== Cytochrome c oxidase assembly protein COX20, mitochondrial (l(3)87Df), Drosophila melanogaster ==

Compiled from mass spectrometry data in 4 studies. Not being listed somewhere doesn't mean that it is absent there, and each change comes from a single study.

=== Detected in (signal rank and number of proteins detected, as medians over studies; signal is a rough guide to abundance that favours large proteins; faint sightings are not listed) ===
larva [#2900 of 5100 (2 studies, 2900 to 3000)]

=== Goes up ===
heterozygous tim14 mutation vs mtDNA mutator alone [whole third instar Drosophila melanogaster larvae]: 1.5-fold (n=4)

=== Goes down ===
P. entomophila infection (16 h) vs uninfected [dissected guts of adult male Drosophila melanogaster]: 1.6-fold (n=5)
P. entomophila infection (16 h) vs uninfected [dissected guts of adult female Drosophila melanogaster]: 1.7-fold (n=5)

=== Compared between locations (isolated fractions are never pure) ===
jump muscle vs flight muscle [Drosophila melanogaster]: 8.1-fold lower (n=2)